# EIF1 Eukaryotic translation initiation factor 1 in Homo sapiens (entries 1 to 250 of 751)

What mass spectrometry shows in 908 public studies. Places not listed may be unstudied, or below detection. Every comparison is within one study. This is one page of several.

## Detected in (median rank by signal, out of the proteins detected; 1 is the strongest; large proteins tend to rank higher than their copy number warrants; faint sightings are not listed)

  OE33 cells [#30 of 3700 (1 study)]
  blastocyst [#76 of 5800 (1 study)]
  OMM2.5 cells [#120 of 3400 (1 study)]
  QH cells [#140 of 3500 (1 study)]
  SK-BR-3 cells [#200 of 5600 (3 studies, 150 to 2100)]
  SK-MEL-239 cells [#200 of 4700 (1 study)]
  germinal vesicle oocytes [#260 of 6000 (1 study)]
  H1975 cells [#200 of 3000 (1 study)]
  colon cancer cells [#280 of 6100 (1 study)]
  H460 cells [#210 of 3000 (1 study)]
  SU-DIPGXIII cells [#220 of 2600 (1 study)]
  skin organoid epidermis [#370 of 7100 (1 study)]
  epidermal keratinocytes [#160 of 1300 (1 study)]
  HGEK-16 gingival keratinocytes (Homo sapiens with Aggregatibacter aphrophilus) [#260 of 3300 (1 study)]
  bone marrow mesenchymal progenitor cells [#270 of 3500 (1 study)]
  HK-2 cells [#310 of 4600 (2 studies)]
  HGEK-16 gingival keratinocytes (Homo sapiens with Aggregatibacter aphrophilus with Aggregatibacter actinomycetemcomitans) [#270 of 3300 (1 study)]
  HGEK-16 gingival keratinocytes [#270 of 3100 (1 study)]
  lymphoma cell lines [#480 of 9100 (1 study)]
  A375R cells [#380 of 5600 (1 study)]
  HEK293T cells (Homo sapiens with Severe acute respiratory syndrome coronavirus 2) [#380 of 5200 (1 study)]
  HMEC-1 cells [#310 of 3300 (1 study)]
  adipose-derived stem cells [#300 of 3100 (1 study)]
  2-cell embryo [#420 of 6100 (1 study)]
  BeWo b30 cells [#350 of 4000 (1 study)]
  MRC-5 cells [#340 of 3500 (1 study)]
  HGEK-16 gingival keratinocytes (Homo sapiens with Aggregatibacter actinomycetemcomitans) [#330 of 3300 (1 study)]
  HUVEC-CS cells [#450 of 5900 (1 study)]
  OSU-CLL cells [#180 of 840 (1 study)]
  OPM-2 cells [#580 of 8100 (1 study)]
  teratoma [#380 of 3400 (1 study)]
  A549 cells (Homo sapiens with Severe acute respiratory syndrome coronavirus 2) [#450 of 4500 (3 studies, 410 to 2500)]
  hematopoietic stem cells [#400 of 3500 (1 study)]
  RCC4 cells [#540 of 6300 (1 study)]
  ChiPS4 cells [#440 of 3900 (1 study)]
  RS4;11 cells [#570 of 5800 (1 study)]
  OV81.2 cells [#640 of 7200 (1 study)]
  293T cells [#440 of 3200 (1 study)]
  A549-ACE2 cells [#570 of 5100 (1 study)]
  microglia [#670 of 7200 (1 study)]
  H4 neuroglioma cells [#460 of 3500 (1 study)]
  Huh7 xenograft tumor (Homo sapiens with Mus musculus) [#530 of 4400 (1 study)]
  MDA-MB-436 cells [#320 of 1600 (1 study)]
  MNT-1 cells [#610 of 5800 (2 studies, 370 to 860)]
  hepatic progenitor cells [#470 of 3400 (1 study)]
  NCI-H1650 cells [#480 of 3300 (1 study)]
  A549-ACE2 cells (Homo sapiens with Severe acute respiratory syndrome coronavirus 2) [#600 of 5200 (1 study)]
  EA.hy926 cells [#770 of 7900 (2 studies, 580 to 960)]
  GAMG cells [#730 of 7000 (2 studies, 490 to 980)]
  SW480 and SW620 cells [#530 of 3700 (1 study)]
  NLF cells [#520 of 3600 (1 study)]
  IMR-32 cells [#500 of 3200 (1 study)]
  AGS cells [#650 of 5300 (3 studies, 620 to 990)]
  SCaBER cells [#660 of 5400 (1 study)]
  NBL-S cells [#560 of 3900 (1 study)]
  OCI-AML5 cells [#690 of 5900 (1 study)]
  WPMY-1 cells [#500 of 3100 (1 study)]
  COR-L24 cells [#830 of 8500 (1 study)]
  jejunal mucosa [#740 of 6400 (1 study)]
  SD-1 cells [#700 of 5700 (1 study)]
  RPMI-8226 cells [#730 of 6200 (2 studies, 290 to 1200)]
  hESC-derived organoids [#790 of 7200 (1 study)]
  MOLM-13 cells [#820 of 7600 (2 studies, 670 to 980)]
  NUGC cells [#450 of 2200 (1 study)]
  bone marrow plasma cells [#600 of 3900 (1 study)]
  dental pulp stem cells [#630 of 4400 (1 study)]
  MM6 cells [#740 of 5900 (1 study)]
  HFE cells [#390 of 1700 (1 study)]
  MKN cells [#460 of 2200 (1 study)]
  KG-1a cells [#750 of 6000 (1 study)]
  H1299 cells [#750 of 5900 (2 studies, 560 to 940)]
  Ramos cells [#660 of 4500 (5 studies, 480 to 920)]
  head and neck squamous cell carcinoma tumor [#940 of 9200 (1 study)]
  EBC-1 cells [#700 of 5000 (2 studies, 320 to 1100)]
  pancreatic cancer cell lines [#590 of 3500 (1 study)]
  AMO-1 cells [#620 of 3900 (2 studies, 280 to 970)]
  iPSC-derived myoblasts [#750 of 5700 (1 study)]
  KGN cells [#640 of 4100 (3 studies, 290 to 780)]
  Mono-Mac-6 cells [#780 of 6000 (1 study)]
  jejunal enterocytes [#810 of 6200 (1 study)]
  BT40 cells [#700 of 4600 (1 study)]
  LP-1 cells [#940 of 8100 (1 study)]
  MV4-11 cells [#850 of 6700 (4 studies, 330 to 1200)]
  Caki-1 cells [#500 of 2300 (2 studies, 110 to 900)]
  UT-7 cells [#800 of 5900 (1 study)]
  H9 embryonic stem cells [#710 of 4600 (1 study)]
  HFE145 cells [#520 of 2400 (1 study)]
  LM3 cells [#770 of 5300 (1 study)]
  meibomian gland carcinoma cells [#650 of 3800 (1 study)]
  Huh7 cells [#890 of 7000 (6 studies, 390 to 2500)]
  MFM223 and MDA-MB-231 cells [#890 of 6900 (1 study)]
  UM-UC-3 cells [#770 of 5200 (1 study)]
  H1944 cells [#550 of 2700 (1 study)]
  Jurkat cells [#780 of 5300 (14 studies, middle half 630 to 1200)]
  imBMEP-A cells [#640 of 3500 (1 study)]
  SKOV3-IP1 cells [#860 of 6300 (1 study)]
  N/TERT keratinocytes [#740 of 4700 (1 study)]
  tumor interstitial fluid [#520 of 2200 (1 study)]
  type 2 skeletal muscle fibers [#480 of 1900 (1 study)]
  PLB-985 cells [#840 of 5900 (1 study)]
  hepatocyte-like cells [#630 of 3300 (1 study)]
  umbilical vein endothelial cells [#810 of 5400 (5 studies, 200 to 1200)]
  H226 cells [#620 of 3100 (1 study)]
  circulating osteoprogenitor cells [#600 of 2900 (1 study)]
  KARPAS-45 cells [#650 of 3400 (1 study)]
  type 1 skeletal muscle fibers [#490 of 1900 (1 study)]
  SK-N-BE(2) cells [#980 of 7600 (1 study)]
  OCI-AML3 cells [#720 of 4100 (3 studies, 620 to 1100)]
  esophageal epithelium [#560 of 2500 (1 study)]
  LNCaP cells [#880 of 6000 (7 studies, 640 to 1700)]
  PANC-1 and stellate cell co-culture [#510 of 2000 (1 study)]
  HCT116 cells [#780 of 4700 (24 studies, middle half 640 to 1400)]
  triple-negative breast cancer cells [#550 of 2300 (1 study)]
  U937 cells [#810 of 4900 (3 studies, 610 to 1200)]
  T-REx-293 cells [#980 of 7100 (2 studies, 560 to 1400)]
  HEL cells [#860 of 5500 (1 study)]
  THP-1 macrophages [#800 of 4800 (7 studies, 190 to 1500)]
  jejunal enteroids [#960 of 6700 (1 study)]
  PL-21 cells [#890 of 5700 (1 study)]
  MKN45 cells [#580 of 2400 (1 study)]
  U-87 MG cells [#1000 of 7400 (3 studies, 1000 to 1100)]
  epithelial cells [#630 of 2900 (1 study)]
  menstrual blood-derived mesenchymal stem cells [#430 of 1300 (1 study)]
  EOL-1 cells [#920 of 5900 (1 study)]
  MelJuSo cells [#850 of 5000 (2 studies, 800 to 900)]
  T24 cells [#940 of 6100 (2 studies, 140 to 1700)]
  pheochromocytoma cells [#730 of 3600 (1 study)]
  SIG-M5 cells [#930 of 5800 (1 study)]
  MD55A3 cells [#1100 of 7700 (1 study)]
  BEAS-2B cells [#890 of 5100 (2 studies, 550 to 1200)]
  RKO cells [#960 of 5900 (7 studies, 510 to 4800)]
  ACH-3P cells [#640 of 2600 (1 study)]
  glioblastoma cells [#1000 of 6900 (2 studies, 420 to 1700)]
  Panc-1 cells [#950 of 5600 (8 studies, middle half 590 to 1500)]
  OCI-AML2 cells [#850 of 4400 (2 studies, 830 to 860)]
  HaCaT cells [#900 of 5000 (4 studies, 80 to 2100)]
  GP2d cells [#1000 of 6200 (1 study)]
  thymus [#720 of 3100 (1 study)]
  MCF-7 cells [#890 of 4700 (25 studies, middle half 720 to 1600)]
  HEK293 cells [#1000 of 6000 (34 studies, middle half 650 to 1500)]
  JeKo-1 cells [#970 of 5500 (1 study)]
  neutrophils [#800 of 3800 (2 studies, 600 to 1000)]
  monocyte-derived macrophages [#990 of 5800 (5 studies, 440 to 3300)]
  SW620 cells [#930 of 5000 (4 studies, 840 to 4400)]
  HBEC3-KT cells [#890 of 4600 (1 study)]
  IMR-90 cells [#1200 of 8800 (1 study)]
  A431/CCKBR cells [#780 of 3500 (1 study)]
  SW1990 cells [#1100 of 7000 (1 study)]
  NT2-D1 cells [#920 of 4800 (1 study)]
  HEK293T cells [#980 of 5500 (42 studies, middle half 480 to 1800)]
  LN-18 cells [#640 of 2300 (1 study)]
  embryonic stem cells [#1100 of 6900 (3 studies, 230 to 3000)]
  iPSC-derived macrophages [#1200 of 7200 (2 studies, 1100 to 1200)]
  ML-2 cells [#1000 of 5800 (1 study)]
  BJ-5ta cells [#1100 of 6400 (1 study)]
  frontal lobe [#740 of 3000 (1 study)]
  myoblasts [#790 of 3400 (1 study)]
  CD34+ hematopoietic stem/progenitor cells [#1100 of 7000 (1 study)]
  iPSC-derived cardiomyocytes [#1100 of 6100 (6 studies, 680 to 1500)]
  iPSC-derived endothelial cells [#1100 of 6700 (1 study)]
  AML blasts [#980 of 5000 (1 study)]
  KG-1 cells [#1100 of 6000 (1 study)]
  pancreatic cancer cells [#1200 of 7000 (2 studies, 500 to 1900)]
  SW48 cells [#820 of 3400 (1 study)]
  MKL-1 cells (Homo sapiens with Merkel cell polyomavirus) [#890 of 3900 (1 study)]
  A431 cells [#1100 of 6200 (2 studies, 610 to 1600)]
  THP-1 cells [#1100 of 5900 (8 studies, middle half 900 to 2000)]
  gastric cancer cell lines [#1200 of 7500 (1 study)]
  WM-266-4 cells [#710 of 2500 (1 study)]
  NUGC-4 cells [#690 of 2300 (1 study)]
  RC-K8 cells [#1300 of 7800 (1 study)]
  SGBS preadipocytes [#740 of 2600 (1 study)]
  CCRF-CEM cells [#880 of 3600 (1 study)]
  mesenchymal stem cells [#1200 of 6800 (3 studies, 560 to 2000)]
  paraganglioma [#860 of 3500 (1 study)]
  U2OS cells [#1100 of 5900 (12 studies, middle half 660 to 2100)]
  NCI-H660 cells [#1400 of 9500 (1 study)]
  regulatory T cells [#820 of 3100 (1 study)]
  organotypic epidermis [#1200 of 6700 (1 study)]
  Flp-In 293 cells [#1300 of 7700 (1 study)]
  HFF-1 cells (Homo sapiens with Monkeypox virus) [#810 of 3000 (1 study)]
  HSB-2 cells [#850 of 3300 (1 study)]
  SKM-1 cells [#1100 of 6000 (1 study)]
  keratinocytes [#970 of 4200 (4 studies, 570 to 1900)]
  TT cells [#1300 of 8100 (1 study)]
  ERα-CALUX cells [#1000 of 4700 (1 study)]
  CD34+ bone marrow cells [#950 of 4100 (1 study)]
  trophectoderm-like cells [#1400 of 8600 (1 study)]
  JHOC-5 cells [#1200 of 6900 (2 studies, 290 to 2200)]
  transplanted colon organoids [#1000 of 4700 (1 study)]
  Huh1 cells [#1200 of 5900 (2 studies, 450 to 1900)]
  A375 cells [#1100 of 5800 (11 studies, middle half 840 to 1500)]
  OVCAR-3 cells [#1400 of 8700 (2 studies, 1200 to 1600)]
  HT-1080 cells [#1000 of 4600 (4 studies, 440 to 2700)]
  MCF7-TR cells [#850 of 3100 (1 study)]
  ovarian tumor [#1300 of 7300 (3 studies, 700 to 1900)]
  WaGa cells (Homo sapiens with Merkel cell polyomavirus) [#980 of 4200 (1 study)]
  MDA-MB-231 cells [#1000 of 4700 (21 studies, middle half 700 to 1500)]
  A1847 cells [#1000 of 4400 (1 study)]
  DKFZ-BT40 cells [#1200 of 5600 (1 study)]
  PEO1 cells [#1200 of 6300 (1 study)]
  iPSC-derived neurons [#1300 of 6800 (4 studies, 290 to 3400)]
  myoblasts (Homo sapiens with Zika virus) [#880 of 3300 (1 study)]
  Huh-7 Lunet cells [#800 of 2700 (1 study)]
  HEK293 Flp-In cells [#1400 of 8400 (1 study)]
  ALL-SIL cells [#890 of 3300 (1 study)]
  AC16 cells [#1300 of 6500 (2 studies, 730 to 1800)]
  Patu-T cells [#820 of 2800 (1 study)]
  substantia nigra [#1100 of 5200 (1 study)]
  MOLT-16 cells [#910 of 3400 (1 study)]
  QBI-293 cells [#1300 of 7000 (1 study)]
  dermal lymphatic endothelial cells [#1100 of 4600 (1 study)]
  sperm [#1000 of 4000 (3 studies, 790 to 4400)]
  DLD-1 cells [#1200 of 5200 (6 studies, 900 to 4900)]
  epidermis of skin equivalent [#960 of 3700 (1 study)]
  H4 cells [#1200 of 5100 (1 study)]
  cortical organoids [#970 of 3600 (2 studies, 610 to 1300)]
  A2780 cells [#1300 of 6100 (4 studies, 390 to 2800)]
  OV231 cells [#1400 of 7200 (1 study)]
  esophagus [#1000 of 4100 (2 studies, 330 to 1800)]
  MIA PaCa-2 cells [#1200 of 5200 (11 studies, middle half 920 to 1600)]
  KM12 cells [#1400 of 6700 (1 study)]
  pluripotent stem cell-derived neurons [#1100 of 4100 (1 study)]
  pluripotent stem cells [#1200 of 5600 (1 study)]
  HEL92.1.7 cells [#1300 of 5800 (1 study)]
  hTERT RPE-1 cells [#1400 of 7100 (3 studies, 390 to 3800)]
  brown adipocytes [#920 of 3100 (1 study)]
  Huh7 cells (Homo sapiens with Severe acute respiratory syndrome coronavirus 2) [#1100 of 4200 (1 study)]
  Caki-2 cells [#960 of 3300 (1 study)]
  conventional CD4+ T cells [#920 of 3000 (1 study)]
  HSC-6 cells [#960 of 3200 (1 study)]
  lentoid bodies [#1600 of 8700 (1 study)]
  92-1 cells [#920 of 2900 (1 study)]
  NB4 cells [#1200 of 4900 (2 studies, 980 to 1400)]
  A-498 cells [#970 of 3300 (1 study)]
  Kasumi-1 cells [#1100 of 4200 (3 studies, 170 to 2300)]
  interventricular septum [#1200 of 5400 (1 study)]
  peripheral blood AML blasts [#1300 of 5500 (1 study)]
  RPE1 cells [#920 of 3000 (2 studies, 530 to 1300)]
  HepG2 cells [#1400 of 6400 (16 studies, middle half 940 to 2100)]
  synovial fibroblasts [#1100 of 4100 (2 studies, 560 to 1600)]
  cultured cancer cells [#1600 of 8300 (1 study)]
  neural progenitor cells [#1200 of 4700 (2 studies, 860 to 1500)]
  SK-N-SH cells (Homo sapiens with Severe acute respiratory syndrome coronavirus 2) [#1200 of 4600 (1 study)]
  cultured adipocytes [#1300 of 6000 (1 study)]
  ocular surface [#690 of 1600 (1 study)]
  A549 cells (Homo sapiens with Influenza A virus) [#1600 of 8600 (3 studies, 480 to 2900)]
  patient-derived glioblastoma cells [#1100 of 4100 (1 study)]
  HPDE cells [#880 of 2500 (1 study)]
  cerebral organoids [#1200 of 5100 (4 studies, 630 to 1500)]